Daphnia magna Di-domain hemoglobin (APZ42_022504)

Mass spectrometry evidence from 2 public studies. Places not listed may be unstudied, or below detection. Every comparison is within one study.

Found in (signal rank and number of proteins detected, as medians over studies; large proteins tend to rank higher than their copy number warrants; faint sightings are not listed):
- whole organism | #19 of 2300 (1 study)
- whole body | #540 of 4400 (1 study)
- gut | #3500 of 5000 (1 study)